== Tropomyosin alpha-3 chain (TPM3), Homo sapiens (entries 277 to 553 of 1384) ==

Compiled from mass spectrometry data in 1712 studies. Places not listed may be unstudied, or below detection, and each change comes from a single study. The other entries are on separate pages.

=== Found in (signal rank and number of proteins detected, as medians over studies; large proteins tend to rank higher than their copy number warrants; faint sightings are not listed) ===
MKN cells — rank 110 of 2200 (1 study)
A549-ACE2 cells — rank 180 of 5700 (3 studies, 120 to 330)
HK-2 cells — rank 160 of 4600 (2 studies, 41 to 280)
THP-1 macrophages — rank 150 of 4000 (10 studies, middle half 46 to 230)
endometrial stromal cells — rank 85 of 1300 (1 study)
KM12C cells — rank 200 of 6800 (1 study)
A549-ACE2 cells (Homo sapiens with Severe acute respiratory syndrome coronavirus 2) — rank 180 of 5700 (3 studies, 110 to 280)
blood neutrophils — rank 130 of 3100 (9 studies, middle half 74 to 180)
CD3+ T cells — rank 130 of 3100 (1 study)
A375 cells — rank 180 of 5500 (15 studies, middle half 70 to 240)
mature scar — rank 91 of 1400 (1 study)
brown adipocytes — rank 130 of 3100 (1 study)
red blood cells — rank 54 of 490 (9 studies, middle half 41 to 140)
HGEK-16 gingival keratinocytes — rank 140 of 3100 (1 study)
conventional CD4+ T cells — rank 130 of 3000 (1 study)
U251 cells — rank 180 of 5400 (3 studies, 88 to 420)
terminal ileum — rank 96 of 1500 (1 study)
lung fibroblasts on scaffold — rank 49 of 390 (1 study)
ovary — rank 150 of 3600 (2 studies, 110 to 190)
H460 cells — rank 170 of 4800 (2 studies, 95 to 250)
A549 cells (Homo sapiens with Influenza B virus) — rank 180 of 5300 (1 study)
osteoblasts — rank 210 of 7100 (1 study)
MCF10A cells — rank 190 of 5600 (9 studies, middle half 160 to 280)
KBM-7 cells — rank 220 of 7500 (1 study)
skull bone marrow — rank 170 of 4300 (1 study)
intrahepatic cholangiocarcinoma cell lines — rank 130 of 2700 (1 study)
TT cells — rank 230 of 8100 (1 study)
reticulocytes — rank 87 of 1200 (1 study)
MDA-MB-415 cells — rank 160 of 4000 (1 study)
iPSC-derived microglia — rank 180 of 4800 (4 studies, 39 to 1400)
HGEK-16 gingival keratinocytes (Homo sapiens with Aggregatibacter aphrophilus) — rank 150 of 3300 (1 study)
cholangiocytes — rank 230 of 7500 (1 study)
CD4+ T cells — rank 140 of 2700 (5 studies, 79 to 980)
A549-hACE2 cells (Homo sapiens with Severe acute respiratory syndrome coronavirus 2) — rank 220 of 6700 (1 study)
vertebra bone marrow — rank 190 of 5400 (1 study)
nasal epithelium ALI culture (Homo sapiens with Severe acute respiratory syndrome coronavirus 2) — rank 170 of 4300 (1 study)
MEG-01 cells — rank 230 of 7300 (2 studies, 130 to 320)
OKF6/TERT1 cells — rank 170 of 4100 (1 study)
Kasumi-1 cells — rank 190 of 5000 (2 studies, 74 to 310)
Jurkat cells — rank 180 of 4400 (19 studies, middle half 120 to 360)
alveolar type 2 epithelial cells — rank 140 of 2600 (1 study)
pancreatic tumor stroma — rank 120 of 1900 (1 study)
RD cells — rank 240 of 7700 (2 studies, 180 to 290)
HL-60 cells — rank 170 of 3900 (4 studies, 130 to 620)
Huh7 cells (Homo sapiens with SARS coronavirus) — rank 220 of 6500 (1 study)
NCI-H23 cells — rank 200 of 5400 (2 studies, 170 to 230)
A549 cells (Homo sapiens with Severe acute respiratory syndrome coronavirus 2) — rank 170 of 4100 (4 studies, 130 to 240)
BT-549 cells — rank 210 of 5900 (4 studies, 72 to 780)
CD8+ T cells — rank 130 of 2400 (4 studies, 78 to 190)
skin organoid epidermis — rank 230 of 7100 (1 study)
T cells — rank 170 of 3700 (7 studies, 37 to 340)
SU-DIPGXIII cells — rank 140 of 2600 (1 study)
H441 cells — rank 240 of 7600 (3 studies, 210 to 340)
HGEK-16 gingival keratinocytes (Homo sapiens with Aggregatibacter aphrophilus with Aggregatibacter actinomycetemcomitans) — rank 160 of 3300 (1 study)
lymphoma cell lines — rank 270 of 9100 (1 study)
colon — rank 180 of 4300 (9 studies, middle half 130 to 530)
intestine — rank 140 of 2400 (2 studies, 9 to 260)
A549-hACE2 cells — rank 230 of 6700 (1 study)
umbilical cord blood — rank 130 of 2200 (1 study)
MV4-11 cells — rank 240 of 6700 (5 studies, 66 to 280)
LPS141 cells — rank 240 of 6600 (1 study)
occipital artery — rank 190 of 4200 (1 study)
spinal cord — rank 83 of 820 (1 study)
epidermis of skin equivalent — rank 180 of 3700 (1 study)
urothelial cells — rank 250 of 7500 (1 study)
liver sinusoidal endothelial cells — rank 240 of 6800 (1 study)
MDA-MB-436 cells — rank 120 of 1600 (1 study)
Burkitt lymphoma tumor — rank 210 of 4900 (1 study)
thyroid — rank 130 of 1900 (3 studies, 13 to 960)
urothelial cells (Homo sapiens with BK polyomavirus) — rank 260 of 7500 (1 study)
bronchoalveolar lavage fluid — rank 130 of 1800 (5 studies, 36 to 560)
dermal microvascular endothelial cells — rank 240 of 6700 (2 studies, 230 to 260)
HaCaT cells — rank 130 of 2000 (8 studies, middle half 69 to 200)
kidney tubular epithelial cells — rank 290 of 9200 (1 study)
SK-N-BE(2) cells — rank 240 of 6600 (2 studies, 160 to 330)
renal proximal tubular epithelial cells — rank 260 of 7500 (1 study)
induced pluripotent stem cells — rank 250 of 7000 (20 studies, middle half 170 to 410)
HT-29 cells — rank 260 of 7100 (6 studies, 76 to 1200)
head and neck squamous cell carcinoma tumor — rank 290 of 9200 (1 study)
DAOY cells — rank 240 of 5900 (2 studies, 200 to 270)
HSMM-C3 cells — rank 200 of 4100 (1 study)
RPMI-8226 cells — rank 220 of 4900 (3 studies, 100 to 410)
SK-MEL-2 cells — rank 250 of 6600 (1 study)
RC-K8 cells — rank 270 of 7800 (1 study)
nasal epithelium ALI culture — rank 200 of 4300 (1 study)
breast lobules — rank 93 of 900 (1 study)
HK-2 cells (Homo sapiens with Severe acute respiratory syndrome coronavirus 2) — rank 200 of 4300 (1 study)
monocytes — rank 170 of 2900 (4 studies, 28 to 480)
prefrontal cortex — rank 130 of 1600 (3 studies, 80 to 590)
subplate — rank 90 of 830 (1 study)
cultured cancer cells — rank 290 of 8300 (1 study)
LN-18 cells — rank 150 of 2300 (1 study)
oral squamous cell carcinoma — rank 210 of 4600 (1 study)
iPSC-derived midbrain progenitor cells — rank 260 of 6700 (1 study)
U1 cells (Homo sapiens with Human immunodeficiency virus 1) — rank 250 of 6400 (1 study)
cerebellar white matter — rank 95 of 890 (1 study)
SeAx cells — rank 190 of 3500 (1 study)
renal proximal tubular epithelial cells (Homo sapiens with BK polyomavirus) — rank 280 of 7500 (1 study)
PANC-1 cells — rank 150 of 2200 (9 studies, middle half 59 to 260)
epidermal keratinocytes — rank 160 of 2600 (2 studies, 58 to 270)
HLE-B3 cells — rank 220 of 4600 (1 study)
meninges — rank 170 of 2800 (2 studies, 140 to 200)
temporal lobe — rank 200 of 3800 (1 study)
skin tumor — rank 75 of 530 (1 study)
H1944 cells — rank 170 of 2700 (1 study)
differentiated neurons — rank 190 of 3200 (1 study)
thrombus — rank 140 of 1800 (2 studies, 95 to 180)
tumor-associated macrophages — rank 220 of 4700 (2 studies, 73 to 380)
A549 cells (Homo sapiens with Influenza A virus) — rank 280 of 7100 (4 studies, 130 to 590)
bronchoalveolar lavage fluid (Homo sapiens with Severe acute respiratory syndrome coronavirus 2) — rank 89 of 720 (1 study)
colorectal adenoma — rank 240 of 5200 (2 studies, 180 to 300)
occipital cortex — rank 210 of 3800 (1 study)
melanoma tumor — rank 170 of 2700 (1 study)
KM12SM cells — rank 270 of 6700 (1 study)
HaCaT cells (Homo sapiens with Human alphaherpesvirus 1) — rank 260 of 5800 (1 study)
786-O cells — rank 150 of 1900 (2 studies, 64 to 230)
Ramos cells — rank 230 of 4500 (5 studies, 110 to 460)
dorsal subventricular zone — rank 95 of 770 (1 study)
type 2 skeletal muscle fibers — rank 150 of 1900 (1 study)
MIA PaCa-2 cells — rank 220 of 4000 (10 studies, middle half 200 to 290)
nasal secretions — rank 130 of 1400 (1 study)
embryoid bodies — rank 290 of 7200 (1 study)
cultured adipocytes — rank 270 of 6000 (1 study)
Purkinje cells — rank 200 of 3400 (1 study)
mesenchymal stem cells — rank 240 of 4800 (4 studies, 29 to 1400)
outer annulus fibrosus — rank 140 of 1500 (1 study)
K562 cells — rank 270 of 6000 (22 studies, middle half 160 to 930)
glioma stem cells — rank 300 of 7000 (3 studies, 120 to 410)
breast tumor — rank 200 of 3200 (9 studies, middle half 110 to 380)
1411H cells — rank 160 of 2100 (1 study)
JHOC-5 cells — rank 290 of 6900 (2 studies, 190 to 400)
olfactory neuroepithelial cells — rank 190 of 2900 (1 study)
brain — rank 240 of 4700 (5 studies, 150 to 920)
CHME3 cells — rank 220 of 3800 (1 study)
A2780 cells — rank 280 of 6100 (4 studies, 43 to 1400)
cerebral organoids — rank 270 of 5700 (8 studies, middle half 130 to 1000)
dermis — rank 170 of 2300 (3 studies, 83 to 250)
substantia nigra — rank 250 of 4800 (3 studies, 210 to 380)
myoblasts (Homo sapiens with Zika virus) — rank 210 of 3300 (1 study)
valve interstitial cells — rank 320 of 7600 (1 study)
ocular surface — rank 150 of 1600 (1 study)
Ishikawa cells — rank 270 of 5400 (2 studies, 140 to 410)
AC16 cells (Homo sapiens with Severe acute respiratory syndrome coronavirus 2) — rank 240 of 4400 (1 study)
lung airway cells — rank 140 of 1500 (1 study)
foreskin fibroblasts — rank 200 of 3000 (3 studies, 31 to 1200)
AsPC-1 cells — rank 210 of 3200 (2 studies, 44 to 380)
iPSC-derived endothelial cells — rank 310 of 6700 (1 study)
CaOV3 cells — rank 270 of 5000 (1 study)
DKFZ-BT40 cells — rank 280 of 5600 (1 study)
pancreatic cancer cells — rank 300 of 6300 (3 studies, 150 to 1300)
HEK293A cells — rank 250 of 4400 (1 study)
SUP-T1 cells — rank 200 of 2700 (2 studies, 150 to 240)
fibroblasts (Homo sapiens with human cytomegalovirus) — rank 310 of 6600 (1 study)
Flp-In T-REx 293 cells — rank 350 of 8300 (1 study)
anterior lens capsule — rank 280 of 5500 (1 study)
coronary artery smooth muscle cells — rank 230 of 3600 (2 studies, 200 to 260)
parietal cortex — rank 230 of 3700 (1 study)
RCC4 cells — rank 310 of 6300 (1 study)
SGBS preadipocytes — rank 200 of 2600 (1 study)
Huh7 cells (Homo sapiens with Zika virus) — rank 160 of 1800 (1 study)
gastric tumor tissue immune cells — rank 160 of 1600 (1 study)
thyroid gland — rank 250 of 4000 (3 studies, 98 to 640)
HGEK-16 gingival keratinocytes (Homo sapiens with Aggregatibacter actinomycetemcomitans) — rank 230 of 3300 (1 study)
PC-3 cells — rank 280 of 5200 (9 studies, middle half 130 to 380)
SF188 cells — rank 210 of 2800 (1 study)
neuroepithelial stem cells — rank 230 of 3200 (1 study)
Huh7 cells (Homo sapiens with Poliovirus) — rank 170 of 1800 (1 study)
placenta — rank 160 of 1600 (3 studies, 23 to 280)
dental pulp — rank 120 of 870 (1 study)
NB4 cells — rank 290 of 4900 (2 studies, 57 to 520)
osteosarcoma cells — rank 340 of 7100 (1 study)
rectal cancer — rank 260 of 4000 (1 study)
DKFZ-BT66 cells — rank 310 of 5700 (1 study)
Caki-2 cells — rank 190 of 2100 (2 studies, 65 to 310)
SK-HEP-1 cells — rank 250 of 3600 (1 study)
JJN-3 cells — rank 380 of 8400 (1 study)
iPSC-derived midbrain dopaminergic neurons — rank 340 of 6800 (2 studies, 240 to 450)
epidermis — rank 180 of 1900 (5 studies, 110 to 360)
embryo — rank 140 of 1200 (1 study)
striatum — rank 120 of 840 (1 study)
pancreatic cancer cell lines — rank 250 of 3500 (1 study)
HAP1 cells — rank 350 of 7000 (11 studies, middle half 290 to 610)
SW480 cells — rank 330 of 6100 (8 studies, middle half 170 to 570)
astrocytes — rank 270 of 4000 (3 studies, 120 to 290)
EBC-1 cells — rank 300 of 5000 (2 studies, 270 to 330)
left atrial appendage — rank 200 of 2200 (1 study)
451Lu cells — rank 270 of 4000 (1 study)
LS174T cells — rank 300 of 4700 (2 studies, 120 to 480)
high-grade glioma — rank 260 of 3500 (2 studies, 66 to 440)
bone marrow reticulocytes — rank 180 of 1700 (1 study)
ileal surface epithelium — rank 140 of 1100 (1 study)
fibroblasts (Homo sapiens with Human betaherpesvirus 5) — rank 360 of 6900 (1 study)
dental pulp stem cells — rank 290 of 4400 (1 study)
OV81.2 cells — rank 370 of 7200 (1 study)
HEK293T cells — rank 320 of 5300 (45 studies, middle half 170 to 580)
maternal-fetal contact region — rank 150 of 1200 (1 study)
limbal epithelial stem cells — rank 280 of 4100 (1 study)
DLD-1 cells — rank 290 of 4200 (8 studies, middle half 160 to 460)
lung adenocarcinoma cells — rank 330 of 5600 (3 studies, 16 to 1100)
iPSC-derived cardiac cells — rank 370 of 6800 (1 study)
gastric tumor tissue — rank 170 of 1500 (1 study)
medulla oblongata — rank 240 of 2900 (1 study)
SNU-423 cells — rank 370 of 6600 (1 study)
patient-derived tumoroids — rank 370 of 6600 (1 study)
AMO-1 cells — rank 290 of 3900 (2 studies, 210 to 360)
RPE1 cells — rank 250 of 3000 (5 studies, 68 to 490)
blood — rank 140 of 950 (3 studies, 84 to 730)
SK-OV-3 cells — rank 270 of 3400 (6 studies, 6 to 600)
kidney organoids — rank 290 of 3800 (2 studies, 230 to 350)
CuFi-5 cells — rank 280 of 3700 (1 study)
gastric cancer cell lines — rank 400 of 7500 (1 study)
A549 cells — rank 360 of 6100 (32 studies, middle half 160 to 650)
induced neurons — rank 360 of 5900 (5 studies, 150 to 910)
myotubes — rank 240 of 2500 (3 studies, 160 to 350)
MDA-MB-231 cells — rank 320 of 4600 (36 studies, middle half 130 to 640)
LM2 cells — rank 400 of 7400 (1 study)
iPSC-derived neurons — rank 390 of 6800 (6 studies, 94 to 1900)
KURAMOCHI cells — rank 340 of 5100 (1 study)
A431 cells — rank 370 of 6200 (4 studies, 160 to 490)
HEK293T cells (Homo sapiens with Severe acute respiratory syndrome coronavirus 2) — rank 340 of 5200 (1 study)
COR-L24 cells — rank 440 of 8500 (1 study)
HMy2.C1R cells — rank 420 of 7700 (1 study)
MCF7 cells — rank 300 of 4100 (34 studies, middle half 190 to 420)
ReN-derived astrocytes — rank 230 of 2300 (1 study)
exocrine pancreas parenchyma — rank 240 of 2500 (1 study)
dorsolateral prefrontal cortex — rank 250 of 2800 (1 study)
skin — rank 200 of 1800 (16 studies, middle half 150 to 380)
2-cell embryo — rank 370 of 6100 (1 study)
SUM159PT cells — rank 360 of 5600 (6 studies, 74 to 3600)
SW620 cells — rank 340 of 5000 (6 studies, 160 to 1600)
IMR-32 cells — rank 270 of 3200 (1 study)
U-937 cells — rank 370 of 5800 (5 studies, 48 to 1700)
ileum — rank 290 of 3500 (1 study)
embryonic stem cells — rank 410 of 7200 (5 studies, 230 to 1200)
intestinal epithelial cell monolayers — rank 360 of 5500 (1 study)
OCI cells — rank 260 of 2900 (1 study)
WM239A cells — rank 410 of 7200 (1 study)
heart left ventricle — rank 310 of 4000 (4 studies, 160 to 1400)
articular cartilage — rank 300 of 3800 (2 studies, 240 to 360)
temporal cortex — rank 340 of 4800 (2 studies, 300 to 380)
MDA-MB-468 cells — rank 370 of 5600 (5 studies, 83 to 3500)
epithelium overlying fibroblastic foci — rank 250 of 2500 (1 study)
lateral ganglionic eminence — rank 140 of 770 (1 study)
prostate — rank 250 of 2500 (4 studies, 14 to 490)
stratum corneum — rank 210 of 1800 (2 studies, 68 to 360)
MUTZ-3 cells — rank 320 of 4200 (1 study)
Hep3B2.1-7 cells — rank 400 of 6600 (1 study)
esophageal epithelium — rank 250 of 2500 (1 study)
BE(2)-C cells — rank 370 of 5400 (2 studies, 87 to 650)
NCI-H1975 cells — rank 370 of 5500 (2 studies, 140 to 610)
interventricular septum — rank 380 of 5400 (1 study)
spleen — rank 290 of 3200 (1 study)
HepaRG cells — rank 240 of 2200 (3 studies, 92 to 390)
HEK293 cells — rank 400 of 5900 (47 studies, middle half 260 to 600)
right ventricle myocardium — rank 260 of 2600 (1 study)
aortic valve — rank 320 of 3800 (1 study)
pancreatic stellate cells — rank 270 of 2600 (2 studies, 62 to 470)
frontal cortex — rank 310 of 3500 (6 studies, 74 to 610)
chronic lymphocytic leukemia cells — rank 320 of 3800 (3 studies, 130 to 2500)
visceral adipose tissue — rank 250 of 2300 (3 studies, 210 to 530)
Huh7 cells — rank 430 of 6900 (13 studies, middle half 220 to 840)
exocrine pancreas — rank 400 of 5800 (2 studies, 130 to 670)
colorectal cancer organoids — rank 360 of 4600 (4 studies, 160 to 2900)
brainstem — rank 330 of 4000 (1 study)
organotypic epidermis — rank 430 of 6700 (1 study)
giant cell tumor of bone cells — rank 440 of 7000 (1 study)
cerebral cortex — rank 360 of 4600 (6 studies, 120 to 2600)
medial ganglionic eminence — rank 150 of 760 (1 study)
VCaP cells — rank 420 of 6300 (2 studies, 190 to 650)
thymus — rank 300 of 3100 (1 study)
epithelial cells — rank 280 of 2900 (1 study)
feces (microbial community with Homo sapiens) — rank 210 of 1600 (2 studies, 40 to 390)
skin fibroblasts — rank 330 of 3800 (9 studies, middle half 270 to 470)
alveoli — rank 200 of 1400 (1 study)
22Rv1 cells — rank 380 of 5000 (8 studies, middle half 270 to 520)
HCT116 cells — rank 380 of 4900 (33 studies, middle half 120 to 770)
adrenal gland — rank 430 of 6300 (3 studies, 78 to 1300)